Mus musculus Ggn Gametogenetin

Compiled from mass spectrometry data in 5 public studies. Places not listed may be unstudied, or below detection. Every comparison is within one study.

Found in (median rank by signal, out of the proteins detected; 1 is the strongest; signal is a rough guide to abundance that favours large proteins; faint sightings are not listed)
round spermatids	rank 2000 of 6100 (2 studies, 1800 to 2200)
testis	rank 2700 of 7200 (2 studies, 2500 to 3000)

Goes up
early diplotene vs late pachytene spermatocytes [sorted male germ cells from mouse testis]: 4x (n=3)

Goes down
Mov10l1 conditional knockout vs littermate control [testes of adult mice]: 2.6x (n=5)